# SAUSA300_0632 Uncharacterized protein in Staphylococcus aureus

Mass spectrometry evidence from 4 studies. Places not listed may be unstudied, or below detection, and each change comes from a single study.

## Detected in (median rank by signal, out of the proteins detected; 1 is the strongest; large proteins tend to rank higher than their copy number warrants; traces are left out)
  cultured cells: #730 of 1900 (3 studies, 680 to 750)

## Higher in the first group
  growth on bovine serum vs growth on BHI [Staphylococcus aureus JE2 (MRSA) cultures grown on agar]: 2.6× (n=5)
  growth in milk vs growth on BHI [Staphylococcus aureus JE2 (MRSA) cultures grown on agar]: 3.5× (n=5)

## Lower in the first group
  cefazolin (16 µg/mL) vs untreated [Staphylococcus aureus USA300 JE2 cultures in BHI broth]: 2.1× (n=3)